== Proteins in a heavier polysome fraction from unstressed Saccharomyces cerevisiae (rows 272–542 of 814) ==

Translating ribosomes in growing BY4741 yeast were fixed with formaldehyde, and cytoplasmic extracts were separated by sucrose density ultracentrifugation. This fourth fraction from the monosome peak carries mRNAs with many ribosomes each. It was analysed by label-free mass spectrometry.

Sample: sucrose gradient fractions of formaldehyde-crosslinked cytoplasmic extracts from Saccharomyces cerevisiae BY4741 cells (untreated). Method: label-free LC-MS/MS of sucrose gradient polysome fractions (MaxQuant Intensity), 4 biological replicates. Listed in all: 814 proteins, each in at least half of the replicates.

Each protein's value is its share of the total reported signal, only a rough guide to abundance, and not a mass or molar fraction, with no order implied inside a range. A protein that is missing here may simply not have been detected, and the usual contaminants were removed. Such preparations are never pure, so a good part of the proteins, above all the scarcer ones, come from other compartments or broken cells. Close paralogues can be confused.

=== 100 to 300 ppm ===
• ABP1 Actin-binding protein — annotated in: cytoplasm and cytoskeleton
• ADE13 Adenylosuccinate lyase
• APE2 Aminopeptidase 2, mitochondrial — annotated in: periplasm and cytoplasm
• ARO2 Chorismate synthase ARO2
• ARO4 Phospho-2-dehydro-3-deoxyheptonate aldolase, tyrosine-inhibited
• ASN2 Asparagine synthetase [glutamine-hydrolyzing] 2
• BAT1 Branched-chain-amino-acid aminotransferase, mitochondrial — annotated in: mitochondrion
• CCT3 T-complex protein 1 subunit gamma — annotated in: cytoplasm
• CCT4 T-complex protein 1 subunit delta — annotated in: cytoplasm
• DHH1 ATP-dependent RNA helicase DHH1 — annotated in: cytoplasm and p-body
• DUG1 Cys-Gly metallodipeptidase DUG1 — annotated in: cytoplasm and mitochondrion
• ERG20 Farnesyl pyrophosphate synthase
• FRS1 Phenylalanine--tRNA ligase beta subunit — annotated in: cytoplasm
• GCN20 Protein GCN20
• GDH2 NAD-specific glutamate dehydrogenase
• GLT1 Glutamate synthase [NADH]
• GPD1 Glycerol-3-phosphate dehydrogenase [NAD(+)] 1 — annotated in: cytoplasm and peroxisome
• GPP1 Glycerol-1-phosphate phosphohydrolase 1 — annotated in: cytoplasm and nucleus
• GUK1 Guanylate kinase
• HEL2 E3 ubiquitin-protein ligase HEL2 — annotated in: cytoplasm
• HTB2/HTB1 Histone H2B.2 — annotated in: nucleus and chromosome
• IDP1 Isocitrate dehydrogenase [NADP], mitochondrial — annotated in: mitochondrion
• ILV3 Dihydroxy-acid dehydratase, mitochondrial — annotated in: mitochondrion
• IMD2 Inosine-5'-monophosphate dehydrogenase 2 — annotated in: cytoplasm
• KAR2 Endoplasmic reticulum chaperone BiP — annotated in: endoplasmic reticulum
• LAT1 Dihydrolipoyllysine-residue acetyltransferase component of pyruvate dehydrogenase complex, mitochondrial — annotated in: mitochondrion
• LEU1 3-isopropylmalate dehydratase
• LSM12 Protein LSM12 — annotated in: cytoplasm and nucleus
• MVD1 Diphosphomevalonate decarboxylase
• NOT3 General negative regulator of transcription subunit 3 — annotated in: cytoplasm and nucleus
• NPL3 Serine/arginine (SR)-type shuttling mRNA binding protein NPL3 — annotated in: cytoplasm and nucleus
• PBP1 PAB1-binding protein 1 — annotated in: cytoplasm and nucleus
• PBP2 PAB1-binding protein 2 — annotated in: nucleus
• PIL1 Sphingolipid long chain base-responsive protein PIL1 — annotated in: lipid droplet
• PMI40 Mannose-6-phosphate isomerase — annotated in: cytoplasm
• RNA1 Ran GTPase-activating protein 1 — annotated in: cytoplasm
• RNR2 Ribonucleoside-diphosphate reductase small chain 1 — annotated in: nucleus
• RPC40 DNA-directed RNA polymerases I and III subunit RPAC1 — annotated in: nucleus and nucleolus
• RPL14A Large ribosomal subunit protein eL14A — annotated in: cytoplasm
• RPL21B Large ribosomal subunit protein eL21B — annotated in: cytoplasm
• RPL36B Large ribosomal subunit protein eL36B — annotated in: cytoplasm
• RPL37A Large ribosomal subunit protein eL37A — annotated in: cytoplasm
• RPL42B/RPL42A Large ribosomal subunit protein eL42B — annotated in: cytoplasm
• RPL4A Large ribosomal subunit protein uL4A — annotated in: cytoplasm and nucleus
• RPN1 26S proteasome regulatory subunit RPN1
• RPO21 DNA-directed RNA polymerase II subunit RPB1 — annotated in: nucleus
• RPT1 26S proteasome regulatory subunit 7 homolog — annotated in: cytoplasm and nucleus
• RTN1 Reticulon-like protein 1 — annotated in: endoplasmic reticulum
• RVB1 RuvB-like protein 1 — annotated in: nucleus
• SAC6 Fimbrin
• SAM2 S-adenosylmethionine synthase 2
• SEC14 SEC14 cytosolic factor — annotated in: Golgi and cytoplasm
• SEC21 Coatomer subunit gamma — annotated in: cytoplasm and Golgi
• SER1 Phosphoserine aminotransferase
• SKI3 Superkiller protein 3 — annotated in: cytoplasm and nucleus
• STI1 Heat shock protein STI1 — annotated in: cytoplasm
• TCP1 T-complex protein 1 subunit alpha — annotated in: cytoplasm
• TDH1 Glyceraldehyde-3-phosphate dehydrogenase 1 — annotated in: cytoplasm
• THR1 Homoserine kinase
• TRX2 Thioredoxin-2 — annotated in: cytoplasm and Golgi
• TWF1 Twinfilin-1 — annotated in: cytoplasm and cytoskeleton
• VMA5 V-type proton ATPase subunit C — annotated in: vacuole
• YDJ1 Mitochondrial protein import protein MAS5 — annotated in: cytoplasm and perinuclear region
• YDL124W NADPH-dependent alpha-keto amide reductase — annotated in: cytoplasm and nucleus
• YEL025C Uncharacterized protein YEL025C — annotated in: membrane
• YMR099C Glucose-6-phosphate 1-epimerase
• YMR178W Uncharacterized protein YMR178W
• YMR226C NADP-dependent 3-hydroxy acid dehydrogenase — annotated in: cytoplasm and nucleus
• YPL225W Protein PBDC1 homolog — annotated in: cytoplasm

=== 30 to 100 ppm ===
• AAH1 Adenine deaminase — annotated in: cytoplasm and nucleus
• ACS2 Acetyl-coenzyme A synthetase 2 — annotated in: cytoplasm and nucleus
• ADE1 Phosphoribosylaminoimidazole-succinocarboxamide synthase
• ADE16 Bifunctional purine biosynthesis protein ADE16 — annotated in: cytoplasm and cytosol
• ADE2 Phosphoribosylaminoimidazole carboxylase
• ADE4 Amidophosphoribosyltransferase
• ADH3 Alcohol dehydrogenase 3, mitochondrial — annotated in: mitochondrion
• ADK1 Adenylate kinase — annotated in: cytoplasm and cytosol
• AHA1 Hsp90 co-chaperone AHA1 — annotated in: cytoplasm
• AIP1 Actin-interacting protein 1 — annotated in: cytoplasm and cytoskeleton
• ALD4 Potassium-activated aldehyde dehydrogenase, mitochondrial — annotated in: mitochondrion
• APA1 Protein APA1 — annotated in: cytoplasm and nucleus
• APE3 Aminopeptidase Y — annotated in: vacuole
• APT1 Adenine phosphoribosyltransferase 1 — annotated in: cytoplasm and nucleus
• ARA1 D-arabinose dehydrogenase [NAD(P)+] heavy chain — annotated in: cytoplasm
• ARC1 tRNA-aminoacylation cofactor ARC1 — annotated in: cytoplasm
• ARC35 Actin-related protein 2/3 complex subunit 2 — annotated in: cytoplasm and cytoskeleton
• ARF1 ADP-ribosylation factor 1 — annotated in: Golgi
• ARG1 Argininosuccinate synthase — annotated in: cytoplasm
• ARG5,6 Protein ARG5,6, mitochondrial — annotated in: mitochondrion
• ARP2 Actin-related protein 2 — annotated in: cytoplasm and cytoskeleton
• ARP3 Actin-related protein 3 — annotated in: cytoplasm and cytoskeleton
• ARX1 Probable metalloprotease ARX1 — annotated in: cytoplasm and nucleus
• ASN1 Asparagine synthetase [glutamine-hydrolyzing] 1
• ASP1 L-asparaginase 1 — annotated in: cytoplasm
• BDH1 (R,R)-butanediol dehydrogenase — annotated in: cytoplasm
• BRE5 UBP3-associated protein BRE5
• CCT5 T-complex protein 1 subunit epsilon — annotated in: cytoplasm
• CCT6 T-complex protein 1 subunit zeta — annotated in: cytoplasm
• CHS5 Chitin biosynthesis protein CHS5 — annotated in: Golgi
• CIT1 Citrate synthase, mitochondrial — annotated in: mitochondrion
• CPR6 Peptidyl-prolyl cis-trans isomerase CPR6 — annotated in: cytoplasm
• CRM1 Exportin-1 — annotated in: nucleus and cytoplasm
• DAK1 Dihydroxyacetone kinase 1
• DBP3 ATP-dependent RNA helicase DBP3 — annotated in: nucleus and nucleolus
• DBP5 ATP-dependent RNA helicase DBP5 — annotated in: cytoplasm and nucleus
• DIM1 Dimethyladenosine transferase — annotated in: cytoplasm and nucleus
• DOM34 Protein DOM34 — annotated in: cytoplasm
• DPM1 Dolichol-phosphate mannosyltransferase — annotated in: endoplasmic reticulum
• DYS1 Deoxyhypusine synthase
• ECM33 Cell wall protein ECM33 — annotated in: cell membrane and secreted
• ERG6 Sterol 24-C-methyltransferase ERG6 — annotated in: microsome and mitochondrion
• FAA4 Long-chain-fatty-acid--CoA ligase 4 — annotated in: lipid droplet
• FRD1 Fumarate reductase 1 — annotated in: cytoplasm
• FRS2 Phenylalanine--tRNA ligase alpha subunit — annotated in: cytoplasm
• FUM1 Fumarate hydratase, mitochondrial — annotated in: mitochondrion and cytoplasm
• FUR1 Uracil phosphoribosyltransferase
• GDI1 Rab GDP-dissociation inhibitor — annotated in: cytoplasm
• GET3 ATPase GET3 — annotated in: cytoplasm and endoplasmic reticulum
• GFA1 Glutamine--fructose-6-phosphate aminotransferase [isomerizing]
• GFD2 Good for full DBP5 activity protein 2
• GLC7 Serine/threonine-protein phosphatase PP1-2 — annotated in: cytoplasm and nucleus
• GLK1 Glucokinase-1
• GLR1 Glutathione reductase — annotated in: cytoplasm and nucleus
• GLY1 Low specificity L-threonine aldolase
• GSP1 GTP-binding nuclear protein GSP1/CNR1 — annotated in: nucleus
• HHF1 Histone H4 — annotated in: nucleus and chromosome
• HIS1 ATP phosphoribosyltransferase — annotated in: cytoplasm
• HMO1 High mobility group protein 1 — annotated in: nucleus and nucleolus
• HRI1 Protein HRI1 — annotated in: cytoplasm and nucleus
• HSP104 Heat shock protein 104 — annotated in: cytoplasm and nucleus
• HSP82 ATP-dependent molecular chaperone HSP82 — annotated in: cytoplasm
• HXK1 Hexokinase-1
• IDH1 Isocitrate dehydrogenase [NAD] subunit 1, mitochondrial — annotated in: mitochondrion
• IDH2 Isocitrate dehydrogenase [NAD] subunit 2, mitochondrial — annotated in: mitochondrion
• IKI3 Elongator complex protein 1 — annotated in: cytoplasm and nucleus
• ILV1 Threonine dehydratase, mitochondrial — annotated in: mitochondrion
• ILV2 Acetolactate synthase catalytic subunit, mitochondrial — annotated in: mitochondrion
• ILV6 Acetolactate synthase small subunit, mitochondrial — annotated in: mitochondrion
• KEL3 Kelch repeat-containing protein 3
• KES1 Oxysterol-binding protein homolog 4 — annotated in: cytoplasm and Golgi
• KGD1 2-oxoglutarate dehydrogenase, mitochondrial — annotated in: mitochondrion
• KGD2 Dihydrolipoyllysine-residue succinyltransferase component of 2-oxoglutarate dehydrogenase complex, mitochondrial — annotated in: mitochondrion
• KTR1 Alpha-1,2 mannosyltransferase KTR1 — annotated in: Golgi
• LEU4 2-isopropylmalate synthase — annotated in: cytoplasm and mitochondrion
• LHP1 La protein homolog — annotated in: nucleus
• LIA1 Deoxyhypusine hydroxylase — annotated in: cytoplasm and nucleus
• LPD1 Dihydrolipoyl dehydrogenase, mitochondrial — annotated in: mitochondrion
• LSG1 Large subunit GTPase 1 — annotated in: cytoplasm
• LSM4 LSM complex subunit LSM4 — annotated in: nucleus and cytoplasm
• LYS12 Homoisocitrate dehydrogenase, mitochondrial — annotated in: mitochondrion
• MAE1 NAD-dependent malic enzyme, mitochondrial — annotated in: mitochondrion
• MCA1 Metacaspase-1 — annotated in: cytoplasm and nucleus
• MKT1 Post-transcriptional regulator MKT1 — annotated in: cytoplasm and cytosol
• MRN1 RNA-binding protein MRN1 — annotated in: cytoplasm
• MRT4 Ribosome assembly factor MRT4 — annotated in: nucleus and nucleolus
• NAM7 ATP-dependent helicase NAM7 — annotated in: cytoplasm
• NAT5 N-alpha-acetyltransferase NAT5 — annotated in: cytoplasm
• NCL1 Multisite-specific tRNA:(cytosine-C(5))-methyltransferase — annotated in: nucleus and nucleolus
• NCP1 NADPH--cytochrome P450 reductase — annotated in: endoplasmic reticulum and mitochondrion
• NMD3 60S ribosomal export protein NMD3 — annotated in: cytoplasm and nucleus
• NOP56 Nucleolar protein 56 — annotated in: nucleus and nucleolus
• NOP6 Nucleolar protein 6 — annotated in: nucleus and nucleolus
• NPT1 Nicotinate phosphoribosyltransferase — annotated in: cytoplasm and nucleus
• NSR1 Nuclear localization sequence-binding protein — annotated in: nucleus and nucleolus
• NTF2 Nuclear transport factor 2 — annotated in: cytoplasm
• NUG1 Nuclear GTP-binding protein NUG1 — annotated in: nucleus
• OYE2 NADPH dehydrogenase 2 — annotated in: cytoplasm and nucleus
• PAA1 Polyamine N-acetyltransferase 1 — annotated in: cytoplasm
• PAT1 Deadenylation-dependent mRNA-decapping factor PAT1 — annotated in: cytoplasm and nucleus
• PBP4 Protein PBP4 — annotated in: cytoplasm and nucleus
• PDI1 Protein disulfide-isomerase — annotated in: endoplasmic reticulum
• PEP4 Saccharopepsin — annotated in: vacuole
• PFY1 Profilin — annotated in: cytoplasm and cytoskeleton
• PHO88 SRP-independent targeting protein 3 — annotated in: endoplasmic reticulum and mitochondrion
• PNC1 Nicotinamidase — annotated in: cytoplasm and nucleus
• POL30 Proliferating cell nuclear antigen — annotated in: nucleus
• POP2 Poly(A) ribonuclease POP2 — annotated in: cytoplasm and nucleus
• POR1 Non-selective voltage-gated ion channel 1 — annotated in: mitochondrion
• PRE1 Proteasome subunit beta type-4 — annotated in: cytoplasm and nucleus
• PRE10 Probable proteasome subunit alpha type-7 — annotated in: cytoplasm and nucleus
• PRE2 Proteasome subunit beta type-5 — annotated in: cytoplasm and nucleus
• PRE3 Proteasome subunit beta type-1 — annotated in: cytoplasm and nucleus
• PRE5 Proteasome subunit alpha type-6 — annotated in: cytoplasm and nucleus
• PRE6 Proteasome subunit alpha type-4 — annotated in: cytoplasm and nucleus
• PRE7 Proteasome subunit beta type-6 — annotated in: cytoplasm and nucleus
• PRE8 Proteasome subunit alpha type-2 — annotated in: cytoplasm and nucleus
• PRE9 Proteasome subunit alpha type-3 — annotated in: cytoplasm and nucleus
• PRO2 Gamma-glutamyl phosphate reductase
• PRO3 Pyrroline-5-carboxylate reductase
• PSP2 Protein PSP2 — annotated in: cytoplasm and p-body
• PUF3 mRNA-binding protein PUF3 — annotated in: mitochondrion and cytoplasm
• PUF4 Pumilio homology domain family member 4
• PUP3 Proteasome subunit beta type-3 — annotated in: cytoplasm and nucleus
• PYP1 Polyol phosphate phosphatase PYP1 — annotated in: cytoplasm and nucleus
• QCR2 Cytochrome b-c1 complex subunit 2, mitochondrial — annotated in: mitochondrion
• REE1 Regulation of enolase protein 1 — annotated in: cytoplasm
• RIB4 6,7-dimethyl-8-ribityllumazine synthase — annotated in: mitochondrion
• RNQ1 [PIN+] prion protein RNQ1 — annotated in: cytoplasm and nucleus
• RNR1 Ribonucleoside-diphosphate reductase large chain 1 — annotated in: cytoplasm
• RPB2 DNA-directed RNA polymerase II subunit RPB2 — annotated in: nucleus
• RPL14B Large ribosomal subunit protein eL14B — annotated in: cytoplasm
• RPN2 26S proteasome regulatory subunit RPN2
• RPN3 26S proteasome regulatory subunit RPN3
• RPN5 26S proteasome regulatory subunit RPN5
• RPN6 26S proteasome regulatory subunit RPN6
• RPN7 26S proteasome regulatory subunit RPN7 — annotated in: nucleus
• RPT2 26S proteasome regulatory subunit 4 homolog — annotated in: cytoplasm and nucleus
• RPT6 26S proteasome regulatory subunit 8 homolog — annotated in: cytoplasm and nucleus
• RRP5 rRNA biogenesis protein RRP5 — annotated in: nucleus and nucleolus
• RVB2 RuvB-like protein 2 — annotated in: nucleus and nucleoplasm
• SAC1 Phosphatidylinositol-3-phosphatase SAC1 — annotated in: endoplasmic reticulum and Golgi
• SAM4 Homocysteine S-methyltransferase 2 — annotated in: cytoplasm and nucleus
• SBA1 Co-chaperone protein SBA1
• SEC23 Protein transport protein SEC23 — annotated in: cytoplasmic vesicle and copii-coated vesicle membrane
• SEC26 Coatomer subunit beta — annotated in: cytoplasm and Golgi
• SEC4 Ras-related protein SEC4 — annotated in: cytoplasmic vesicle and secretory vesicle membrane
• SGT2 Small glutamine-rich tetratricopeptide repeat-containing protein 2 — annotated in: cytoplasm
• SHB17 Sedoheptulose 1,7-bisphosphatase — annotated in: cytoplasm and nucleus
• SIS1 Protein SIS1 — annotated in: cytoplasm and nucleus
• SKI2 Antiviral helicase SKI2 — annotated in: cytoplasm
• SLH1 RQC trigger complex helicase SLH1 — annotated in: cytoplasm and cytosol
• SMT3 Ubiquitin-like protein SMT3
• SOL3 6-phosphogluconolactonase 3 — annotated in: cytoplasm and nucleus
• SPF1 Endoplasmic reticulum transmembrane helix translocase — annotated in: endoplasmic reticulum
• SUI1 Eukaryotic translation initiation factor eIF-1
• SVF1 Ceramide-binding protein SVF1 — annotated in: Golgi and endoplasmic reticulum
• SYH1 SMY2 homolog 2 — annotated in: cytoplasm
• TIF11 Eukaryotic translation initiation factor 1A
• TIF4632 Eukaryotic initiation factor 4F subunit p130 — annotated in: cytoplasm
• TMA108 Protein TMA108 — annotated in: cytoplasm
• TMA64 Translation machinery-associated protein 64
• TPS1 Alpha,alpha-trehalose-phosphate synthase [UDP-forming] 56 kDa subunit — annotated in: cytoplasm
• TRM1 tRNA (guanine(26)-N(2))-dimethyltransferase, mitochondrial — annotated in: mitochondrion and nucleus
• TRP2 Anthranilate synthase component 1
• TRX1 Thioredoxin-1 — annotated in: nucleus and cytoplasm
• TY1B-MR1/TY1B-BL Transposon Ty1-MR1 Gag-Pol polyprotein — annotated in: cytoplasm and nucleus
• TY1B-OL Transposon Ty1-OL Gag-Pol polyprotein — annotated in: cytoplasm and nucleus
• URA5 Orotate phosphoribosyltransferase 1
• URA7 CTP synthase 1
• VMA13 V-type proton ATPase subunit H — annotated in: vacuole
• VMA6 V-type proton ATPase subunit d — annotated in: vacuole
• VPH1 V-type proton ATPase subunit a, vacuolar isoform — annotated in: vacuole
• VPS13 Intermembrane lipid transfer protein VPS13 — annotated in: endosome membrane and mitochondrion
• WRS1 Tryptophan--tRNA ligase, cytoplasmic — annotated in: cytoplasm
• WTM1 Transcriptional modulator WTM1 — annotated in: cytoplasm and nucleus
• YER156C MYG1 protein YER156C
• YHB1 Flavohemoprotein — annotated in: cytoplasm
• YLR179C Uncharacterized protein YLR179C
• YMR315W Uncharacterized protein YMR315W
• YNK1 Nucleoside diphosphate kinase — annotated in: cytoplasm and mitochondrion
• YNL134C Uncharacterized protein YNL134C
• YNL247W Cysteine--tRNA ligase
• YPR1 Aldehyde reductase YPR1 — annotated in: cytoplasm
• YPT1 GTP-binding protein YPT1 — annotated in: endoplasmic reticulum and Golgi
• YPT31/YPT32 GTP-binding protein YPT31/YPT8 — annotated in: Golgi
• YPT7 Ypt/Rab-type GTPase YPT7 — annotated in: late endosome and vacuole
• YRB1 Ran-specific GTPase-activating protein 1 — annotated in: cytoplasm and nucleus
• ZPR1 Zinc finger chaperone ZPR1 — annotated in: cytoplasm and nucleus
• ZWF1 Glucose-6-phosphate 1-dehydrogenase

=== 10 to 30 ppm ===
• AAP1 Alanine/arginine aminopeptidase
• APN1 Apurinic-apyrimidinic endonuclease 1 — annotated in: nucleus
• ARC19 Actin-related protein 2/3 complex subunit 4 — annotated in: cytoplasm and cytoskeleton
• FSH1 Family of serine hydrolases 1 — annotated in: cytoplasm and nucleus
• GRE3 NADPH-dependent aldose reductase GRE3 — annotated in: cytoplasm and nucleus
• HAS1 ATP-dependent RNA helicase HAS1 — annotated in: nucleus and nucleolus
• HCH1 Hsp90 co-chaperone HCH1 — annotated in: cytoplasm and nucleus
• MCK1 Protein kinase MCK1
• PRS3 Ribose-phosphate pyrophosphokinase 3 — annotated in: cytoplasm
• PRS4 Ribose-phosphate pyrophosphokinase 4 — annotated in: cytoplasm
• RPB5 DNA-directed RNA polymerases I, II, and III subunit RPABC1 — annotated in: nucleus
• TRP3 Multifunctional tryptophan biosynthesis protein